== Danio rerio rab27a (small monomeric GTPase) ==

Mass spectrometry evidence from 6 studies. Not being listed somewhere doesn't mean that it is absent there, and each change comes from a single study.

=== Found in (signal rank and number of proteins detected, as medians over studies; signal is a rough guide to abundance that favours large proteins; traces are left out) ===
larval trunk — no. 730 of 5700 (1 study)
PAC2 cells — no. 960 of 6400 (1 study)
atrium — no. 2000 of 5300 (1 study)
eye — no. 1500 of 2700 (1 study)
ventricle — no. 2600 of 5000 (1 study)
sperm — no. 2500 of 4700 (1 study)

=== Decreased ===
day 14 (stationary phase) vs day 8 (exponential phase) [zebrafish PAC2 embryonic cell line cultured cells]: 1.7× (n=4)
day 28 (late stationary phase) vs day 4 (early exponential phase) [zebrafish PAC2 embryonic cell line cultured cells]: 1.8× (n=3)
day 18 (early stationary phase) vs day 7 (mid-exponential phase) [zebrafish PAC2 embryonic cell line cultured cells]: 1.8× (n=3)

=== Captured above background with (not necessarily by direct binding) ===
AHA-labeled (4 mM, 48 h) vs unlabeled control [BONCAT (DBCO-agarose click) pull-downs from whole zebrafish larvae]: quantified only in AHA 48 h (n=3)